**Macaca fascicularis EGM_01905 – Oxysterol-binding protein**

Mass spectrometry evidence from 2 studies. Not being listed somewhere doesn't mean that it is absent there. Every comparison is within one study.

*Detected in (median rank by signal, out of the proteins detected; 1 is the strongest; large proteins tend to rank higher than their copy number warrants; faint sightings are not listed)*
cerebral cortex [no. 2400 of 5300 (1 study)]
spinal cord [no. 2600 of 5200 (1 study)]
liver [no. 2800 of 4300 (1 study)]